MGAL_10B039027 (small monomeric GTPase), Mytilus galloprovincialis

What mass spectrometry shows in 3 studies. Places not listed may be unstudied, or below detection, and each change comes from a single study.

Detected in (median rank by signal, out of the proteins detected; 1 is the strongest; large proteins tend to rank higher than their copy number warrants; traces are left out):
- gill | no. 670 of 3600 (1 study)
- hemocytes | no. 410 of 1100 (1 study)
- oocytes | no. 840 of 2700 (1 study)